## PF3D7_1433300 (Chromatin assembly factor 1 P55 subunit, putative), Plasmodium falciparum

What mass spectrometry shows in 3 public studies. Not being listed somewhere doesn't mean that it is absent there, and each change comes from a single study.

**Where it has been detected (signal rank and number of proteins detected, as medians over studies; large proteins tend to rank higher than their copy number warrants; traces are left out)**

• gametocytes; no. 1600 of 4300 (1 study)
• cultured cells; no. 1700 of 3800 (2 studies)
• asexual blood stage (Plasmodium falciparum with Homo sapiens); no. 2300 of 5900 (1 study)